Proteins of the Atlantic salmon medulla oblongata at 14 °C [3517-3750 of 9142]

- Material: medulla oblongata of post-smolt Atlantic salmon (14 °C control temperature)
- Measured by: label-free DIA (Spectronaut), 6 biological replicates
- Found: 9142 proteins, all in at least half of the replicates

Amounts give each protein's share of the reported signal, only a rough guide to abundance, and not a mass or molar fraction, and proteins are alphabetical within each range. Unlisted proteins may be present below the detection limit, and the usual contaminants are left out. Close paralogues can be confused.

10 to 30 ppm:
- 6PGL, 6-phosphogluconolactonase [B9EPN0]
- abhd10, Mycophenolic acid acyl-glucuronide esterase, mitochondrial [A0A1S3NID3]
- adam22, Disintegrin and metalloproteinase domain-containing protein 22 [A0A1S3MYF7]
- apba1, Amyloid beta A4 precursor protein-binding family A member 1 isoform X1 [A0A1S3PEC8]
- API5, Apoptosis inhibitor 5 [B5X3S1]
- apoo, MICOS complex subunit [A0A1S3RH85]
- arf1l, ADP-ribosylation factor [B5DG68]
- basp1, Brain acid soluble protein 1 [A0A1S3LUG0]
- CB032, CB1 cannabinoid receptor-interacting protein 1 [B5XA39]
- CCS, Superoxide dismutase copper chaperone [B5X3L5]
- cg057, CG057 protein isoform X1 [A0A1S3PL44]
- CRIP1, Cysteine-rich protein 1 [B9EPY4]
- cssa06h16orf58, RUS1 family protein C16orf58 homolog isoform X1 [A0A1S3S377]
- CYB5, Cytochrome b5 [B5X6N2]
- ddx6, RNA helicase [A0A1S3T388]
- DGOD, L-fuconate dehydratase [B5X4N7]
- dr1, Protein Dr1 [A0A1S3KJU5]
- DRG1, Developmentally-regulated GTP-binding protein 1 [B5XBM0]
- DTD1, D-aminoacyl-tRNA deacylase [B5X698]
- dynlt3, Dynein light chain Tctex-type 3 isoform X1 [A0A1S3PPU0]
- ELOC, Elongin-C [B9EN56]
- EXOC5, Exocyst complex component 5 [C0H8X3]
- fam98a, Protein FAM98A [A0A1S3N4N2]
- FRIH, Ferritin [B5DGQ9]
- G3BP2, Ras GTPase-activating protein-binding protein 1 [B5X4A8]
- galc, Galactocerebrosidase [B5X3C1]
- gba2, Non-lysosomal glucosylceramidase [A0A1S3N887]
- gnmt, Glycine N-methyltransferase [A0A1S3KSQ5]
- gpm6b, Neuronal membrane glycoprotein M6-b isoform X1 [A0A1S3NWU4]
- HNRPC, Heterogeneous nuclear ribonucleoprotein C-like isoform X1 [B5X3G1]
- ima5, Importin subunit alpha [A0A1S3NEH1]
- kbtbd11, Kelch repeat and BTB domain-containing protein 11 [A0A1S3MTD2]
- lace1, Lactation elevated protein 1 [A0A1S3S9G1]
- lcn2, Neutrophil gelatinase-associated lipocalin isoform X1 [A0A1S3KR13]
- lgals8, Galectin [A0A1S3S764]
- LIMS1, LIM domain-containing protein [B5X112]
- LOC100196669, S100 calcium binding protein V2-like [B5DGJ9]
- LOC100286425, 5-phosphohydroxy-L-lysine phospho-lyase [A0A1S3RT98]
- LOC100380640, Glycylpeptide N-tetradecanoyltransferase [A0A1S3R7W7]
- LOC100380688, Calcium-dependent secretion activator 1 isoform X1 [A0A1S3P6S0]
- LOC100380755, Astrotactin-1 isoform X1 [A0A1S3LXB7]
- LOC100380768, Ras GTPase-activating-like protein IQGAP1 [A0A1S3KW45]
- LOC100380784, Basement membrane-specific heparan sulfate proteoglycan core protein isoform X1 [A0A1S3MGE8]
- LOC106560562, Actin-related protein 2/3 complex subunit 5 [A0A1S3KL27]
- LOC106560671, Lissencephaly-1 homolog [A0A1S3KKH7]
- LOC106560791, Leucine-rich repeat and immunoglobulin-like domain-containing nogo receptor-interacting protein 1 [A0A1S3KLL0]
- LOC106560845, UPF0183 protein C16orf70 homolog isoform X1 [A0A1S3KMY0]
- LOC106560894, Peptide deformylase [A0A1S3KM90]
- LOC106560911, Ubiquinone biosynthesis protein [A0A1S3KN99]
- LOC106561350, CCR4-NOT transcription complex subunit 1-like isoform X1 [A0A1S3KQ05]
- LOC106562977, Heterogeneous nuclear ribonucleoprotein R [A0A1S3KY44]
- LOC106563032, Synaptic vesicle glycoprotein 2C-like [A0A1S3KZJ5]
- LOC106563238, Glutamate receptor [A0A1S3L0N3]
- LOC106563398, Protein PBDC1-like [A0A1S3L1F6]
- LOC106563625, Serine/threonine-protein phosphatase [A0A1S3L211]
- LOC106563942, Phosphatidylinositol transfer protein alpha isoform-like [A0A1S3L336]
- LOC106564271, Histone-arginine methyltransferase CARM1 [A0A1S3L499]
- LOC106564479, Structural maintenance of chromosomes protein [A0A1S3L6E3]
- LOC106564657, Mitochondrial Rho GTPase [A0A1S3L5R2]
- LOC106564875, Ubiquitin carboxyl-terminal hydrolase 34-like [A0A1S3L779]
- LOC106565449, Arf-GAP with GTPase, ANK repeat and PH domain-containing protein 1-like isoform X1 [A0A1S3LAU2]
- LOC106565466, Low-density lipoprotein receptor-related protein 1-like isoform X1 [A0A1S3LB17]
- LOC106565849, Calcium-dependent secretion activator 1 isoform X6 [A0A1S3LEI9]
- LOC106567838, Rho GTPase-activating protein 35-like isoform X1 [A0A1S3LQ37]
- LOC106567968, aminoacyl-tRNA hydrolase [A0A1S3LS03]
- LOC106568192, Serine/arginine-rich splicing factor 9-like [A0A1S3LS69]
- LOC106568554, Protein Hook homolog 3-like [A0A1S3LUC7]
- LOC106568636, Mammalian ependymin-related protein 1-like [A0A1S3LUQ6]
- LOC106568667, Laminin subunit gamma-3-like [A0A1S3LVQ7]
- LOC106568674, Acetyl-CoA carboxylase kinase [A0A1S3LVS0]
- LOC106569495, Cytoplasmic dynein 1 intermediate chain 2-like isoform X1 [A0A1S3LZZ2]
- LOC106569799, WD repeat-containing protein 48 [A0A1S3M204]
- LOC106569847, Kynurenine--oxoglutarate transaminase 1-like isoform X1 [A0A1S3M1Q9]
- LOC106569887, GTP-binding protein Rit1-like [A0A1S3M1J7]
- LOC106569891, Protein disulfide-isomerase [A0A1S3M1K3]
- LOC106570325, Uncharacterized protein LOC106570325 [A0A1S3M421]
- LOC106570788, Serine/threonine-protein kinase 3 [A0A1S3M766]
- LOC106570833, Titin-like isoform X1 [A0A1S3M7C7]
- LOC106570897, methenyltetrahydrofolate cyclohydrolase [A0A1S3M6W9]
- LOC106571757, A-kinase anchor protein 12-like [A0A1S3MBV3]
- LOC106572871, AMP deaminase 2-like [A0A1S3MIH1]
- LOC106572945, Leucine-rich repeat-containing protein 16A-like [A0A1S3MIV0]
- LOC106573427, C2 domain-containing protein 5-like isoform X1 [A0A1S3ML75]
- LOC106573827, Myeloid-derived growth factor-like [A0A1S3MN61]
- LOC106573878, Guanidinoacetate N-methyltransferase [A0A1S3MNT5]
- LOC106574492, inositol-3-phosphate synthase [A0A1S3MSW0]
- LOC106574620, phosphatidylinositol-3,4-bisphosphate 4-phosphatase [A0A1S3MSF5]
- LOC106574647, Tetraspanin [A0A1S3MSP3]
- LOC106574835, Uncharacterized protein LOC106574835 [A0A1S3MTC5]
- LOC106574967, Regucalcin [B5XEE5]
- LOC106575109, Myosin-10-like [A0A1S3MUE0]
- LOC106575925, BTB/POZ domain-containing protein KCTD12-like [A0A1S3MY29]
- LOC106576188, Calcium/calmodulin-dependent protein kinase type 1D-like isoform X1 [A0A1S3MZN5]
- LOC106576204, Potassium voltage-gated channel subfamily D member 2-like [A0A1S3SGH2]
- LOC106577009, Phosphatidylinositol 3,4,5-trisphosphate 3-phosphatase and dual-specificity protein phosphatase PTEN [A0A1S3N465]
- LOC106577126, GDNF family receptor alpha-1-like isoform X1 [A0A1S3N4V5]
- LOC106577478, Mitochondrial import receptor subunit TOM40 homolog [A0A1S3N6A6]
- LOC106577937, Solute carrier family 12 member 6-like isoform X1 [A0A1S3N9C8]
- LOC106578653, Striatin-like [A0A1S3NCJ1]
- LOC106578658, Leucine zipper transcription factor-like protein 1 [A0A1S3NCH7]
- LOC106578933, Protein phosphatase 1B-like isoform X1 [A0A1S3NEM7]
- LOC106579185, Myosin phosphatase Rho-interacting protein isoform X5 [A0A1S3NFU4]
- LOC106579284, Uncharacterized protein LOC106579284 isoform X1 [A0A1S3NH20]
- LOC106579405, Cyclin-dependent kinase 14 isoform X1 [A0A1S3NH81]
- LOC106579705, Late secretory pathway protein AVL9 homolog isoform X1 [A0A1S3NIP6]
- LOC106579760, D-beta-hydroxybutyrate dehydrogenase, mitochondrial-like [A0A1S3NJG6]
- LOC106580754, Aggrecan core protein-like isoform X1 [A0A1S3NQU5]
- LOC106580763, Mitochondrial import inner membrane translocase subunit TIM50 [A0A1S3NQC1]
- LOC106580774, Tubulin-specific chaperone cofactor E-like protein isoform X1 [A0A1S3NR13]
- LOC106580937, Alpha-2-macroglobulin-like [A0A1S3NRC3]
- LOC106581411, putative N-acetylated-alpha-linked acidic dipeptidase [A0A1S3NU36]
- LOC106582460, Disintegrin and metalloproteinase domain-containing protein 23-like isoform X1 [A0A1S3P0B2]
- LOC106582942, Synaptoporin-like [A0A1S3P361]
- LOC106583792, Plasma membrane calcium-transporting ATPase 2-like [A0A1S3P8F3]
- LOC106584040, Tetratricopeptide repeat protein 4-like [A0A1S3P9V2]
- LOC106584836, Immunoglobulin superfamily containing leucine-rich repeat protein 2-like [A0A1S3PEQ1]
- LOC106584976, RNA-binding protein EWS-like isoform X1 [A0A1S3PFF9]
- LOC106585241, Nitric oxide synthase, brain [A0A1S3PGI3]
- LOC106585991, Transducin-like enhancer protein 4 [A0A1S3PKN1]
- LOC106586263, FERM, RhoGEF and pleckstrin domain-containing protein 1-like isoform X1 [A0A1S3PMF0]
- LOC106586757, non-specific serine/threonine protein kinase [A0A1S3PQ87]
- LOC106586779, phosphatidylinositol-3,4-bisphosphate 4-phosphatase [A0A1S3PQC0]
- LOC106586911, Receptor-type tyrosine-protein phosphatase-like N [A0A1S3PR20]
- LOC106586955, Protein FAM126B-like [A0A1S3PR61]
- LOC106586961, X-ray repair cross-complementing protein 5 [A0A1S3PRD8]
- LOC106587016, Glutamate receptor [A0A1S3PRH9]
- LOC106587074, Oxidoreductase HTATIP2-like [A0A1S3PS48]
- LOC106587284, Thymidine kinase 2, mitochondrial-like isoform X1 [A0A1S3PTL2]
- LOC106587739, Liprin-alpha-1-like isoform X2 [A0A1S3PVX1]
- LOC106588336, Vacuolar protein sorting-associated protein 45-like [A0A1S3PYA2]
- LOC106589149, N-terminal EF-hand calcium-binding protein 1-like [A0A1S3Q4L1]
- LOC106589328, Vesicle transport through interaction with t-SNAREs homolog 1A-like isoform X1 [A0A1S3Q3T7]
- LOC106589384, Pantothenate kinase 3-like isoform X1 [A0A1S3Q5S5]
- LOC106589409, Metastasis-associated protein MTA3-like isoform X1 [A0A1S3Q4D9]
- LOC106589438, Protein quaking-A-like [A0A1S3Q4Q2]
- LOC106589449, ADP-ribosylation factor-binding protein GGA1-like [A0A1S3Q4K3]
- LOC106590090, Neuritin [A0A1S3Q9N6]
- LOC106590647, ATP-binding cassette sub-family D member 3 [A0A1S3QB87]
- LOC106591035, Asc-type amino acid transporter 1-like [A0A1S3QCH3]
- LOC106591792, 14 kDa phosphohistidine phosphatase [A0A1S3QEV8]
- LOC106592068, Vacuolar protein sorting-associated protein 16 homolog [A0A1S3QFV1]
- LOC106592110, Far upstream element-binding protein 2-like isoform X1 [A0A1S3QFY3]
- LOC106594165, Vimentin A1-like [A0A1S3QMP6]
- LOC106595560, mannosyl-glycoprotein endo-beta-N-acetylglucosaminidase [A0A1S3QSN5]
- LOC106599145, Uncharacterized protein isoform X1 [A0A1S3R1X5]
- LOC106599166, Aspartyl/asparaginyl beta-hydroxylase-like isoform X1 [A0A1S3R0T5]
- LOC106599953, Phosphofurin acidic cluster sorting protein 2-like [A0A1S3R380]
- LOC106600755, Serine/threonine-protein kinase TAO2-like isoform X1 [A0A1S3R6T1]
- LOC106600878, Protein FAM171A2-like [A0A1S3R6U9]
- LOC106601304, GTPase IMAP family member 2-like [A0A1S3RAK2]
- LOC106602091, proteasome-associated protein ECM29 homolog [A0A1S3RE36]
- LOC106602191, phosphatidylinositol-3-phosphatase [A0A1S3RCU2]
- LOC106602282, inorganic diphosphatase [A0A1S3RD52]
- LOC106602769, Programmed cell death protein 4 [A0A1S3RFK8]
- LOC106602974, Ras-related protein Rab-1B-like [A0A1S3RGW8]
- LOC106603048, Matrin-3-like [A0A1S3RHE6]
- LOC106603050, Transgelin-3-like [A0A1S3RHF0]
- LOC106603075, Palmitoyltransferase [A0A1S3RHC9]
- LOC106603098, Proteasome subunit beta [A0A1S3RIW7]
- LOC106603450, Rab GTPase-binding effector protein 1-like isoform X1 [A0A1S3RLF8]
- LOC106603702, RNA-binding protein Nova-1-like isoform X1 [A0A1S3RLI3]
- LOC106603930, Rabankyrin-5-like isoform X1 [A0A1S3RN10]
- LOC106604140, Matrin-3-like isoform X1 [A0A1S3RP21]
- LOC106604268, Moesin-like [A0A1S3RQX9]
- LOC106604623, Signal recognition particle subunit SRP72 [A0A1S3RSV5]
- LOC106605483, Uncharacterized protein si:dkey-122a22.2 isoform X1 [A0A1S3RWP6]
- LOC106605558, Platelet-activating factor acetylhydrolase IB subunit gamma-like isoform X1 [A0A1S3RYC0]
- LOC106606009, Protein S100 [A0A1S3RZ87]
- LOC106606371, EGF-like domain-containing protein [A0A1S3S0Q1]
- LOC106606463, F-box/WD repeat-containing protein 9-like [A0A1S3S1T9]
- LOC106606559, TOM1-like protein 2 [A0A1S3S297]
- LOC106606697, Cytosolic Fe-S cluster assembly factor narfl-like isoform X1 [A0A1S3S2I2]
- LOC106608321, Translation initiation factor eIF-2B subunit delta-like [A0A1S3SBG3]
- LOC106608510, Dynactin subunit 6 [A0A1S3SC61]
- LOC106608931, Arrestin red cell isoform 1-like [A0A1S3SE85]
- LOC106608973, FACT complex subunit [A0A1S3SEI1]
- LOC106608997, Probable low-specificity L-threonine aldolase 2 [A0A1S3SEM9]
- LOC106609095, Laminin subunit beta-1-like [A0A1S3SF68]
- LOC106610208, Methylmalonic aciduria type A homolog, mitochondrial-like [A0A1S3SKL4]
- LOC106610253, ELMO domain-containing protein 2-like [A0A1S3SKW4]
- LOC106610665, MAM domain-containing glycosylphosphatidylinositol anchor protein 2-like isoform X1 [A0A1S3SMR7]
- LOC106610960, Kinesin light chain [A0A1S3SP99]
- LOC106611359, XK-related protein [A0A1S3SRM8]
- LOC106612112, Serine/threonine-protein phosphatase [A0A1S3SVU6]
- LOC106612212, BTB/POZ domain-containing protein KCTD12-like [A0A1S3SWD4]
- LOC106612247, Leucine-rich repeat-containing protein 59-like [A0A1S3SWJ9]
- LOC106612308, FAS-associated factor 2 [A0A1S3SWV5]
- LOC106612413, Sodium/potassium-transporting ATPase subunit beta [A0A1S3SXC1]
- LOC106612633, Transgelin [A0A1S3SYN1]
- LOC106612695, Dystonin-like isoform X1 [A0A1S3SZ28]
- LOC106613587, Antithrombin-III-like [A0A1S3T4H3]
- LOC106613588, Sphingosine 1-phosphate receptor 1 [A0A1S3T4F4]
- LOC106613609, Microtubule-associated protein 1B-like [A0A1S3T4J9]
- LOC106613696, Ryanodine receptor 2-like [A0A1S3T536]
- LOC106613725, Neurocan core protein-like [A0A1S3T586]
- LOC106613964, Presqualene diphosphate phosphatase-like isoform X1 [A0A1S3T6T1]
- LOC106613967, Flavin-containing monooxygenase [A0A1S3T6U0]
- lrrc2, Leucine rich repeat containing 40 [B5DG62]
- msi2h, RNA-binding protein Musashi homolog 2 isoform X1 [A0A1S3LQN2]
- MSPD2, Motile sperm domain-containing protein 2 [C0HBD2]
- msto1, Protein misato homolog 1 [A0A1S3M1E0]
- mtm1, Phosphatidylinositol-3,5-bisphosphate 3-phosphatase [A0A1S3SE17]
- ncl, Nucleolin [A0A1S3MQ74]
- pddc1, Parkinson disease 7 domain-containing protein 1 isoform X1 [A0A1S3KSJ6]
- PGTB, Geranylgeranyl transferase type-2 subunit beta [B5X2U5]
- pigq, Phosphatidylinositol N-acetylglucosaminyltransferase subunit Q [A0A1S3LC35]
- PPCT, Phosphatidylcholine transfer protein [B5XBG4]
- PSME3, Proteasome activator complex subunit 3 [B9EP79]
- ptpmt1, Phosphatidylglycerophosphatase and protein-tyrosine phosphatase 1 isoform X1 [A0A1S3PS86]
- PURB, Transcriptional activator protein Pur-beta [B5X2A4]
- qtrt1, Queuine tRNA-ribosyltransferase catalytic subunit 1 [A0A1S3S397]
- rab30, Ras-related protein Rab-30 [A0A1S3NV94]
- rabgap1, Rab GTPase-activating protein 1 isoform X1 [A0A1S3KRP1]
- RCC1, Regulator of chromosome condensation [C0HAF1]
- rhot2, Mitochondrial Rho GTPase [A0A1S3NGK9]
- RL14, 60S ribosomal protein L14 [B5X7I1]
- RL36, 60S ribosomal protein L36 [B5X5S9]
- RL6, 60S ribosomal protein L6 [C0H7M0]
- RM43, 39S ribosomal protein L43, mitochondrial [B5X6X5]
- rpl21, 60S ribosomal protein L21 [A0A1S3NHN7]
- rps10, 40S ribosomal protein S10 [B5DGH2]
- rtn4ip1, Reticulon-4-interacting protein 1, mitochondrial [A0A1S3SN66]
- slc25a21, Mitochondrial 2-oxodicarboxylate carrier [A0A1S3RNK1]
- slc30a9, Proton-coupled zinc antiporter SLC30A9, mitochondrial [A0A1S3RQS7]
- SNAA, Alpha-soluble NSF attachment protein [B5XAI8]
- snx19, Sorting nexin-19 isoform X1 [A0A1S3SY23]
- SNX3, Sorting nexin-3 [B5XEM5]
- suox, sulfite oxidase [A0A1S3P579]
- tfg, Protein TFG isoform X2 [A0A1S3NXH2]
- TUSC2, Tumor suppressor candidate 2 [B5X7Q5]
- ufm1, Ubiquitin-fold modifier 1 [B9ENM6]
- wars2, tryptophan--tRNA ligase [A0A1S3PPC3]
- WDR61, WD repeat-containing protein 61 [B5XGQ3]
- YH09, YHR209W [B5XE63]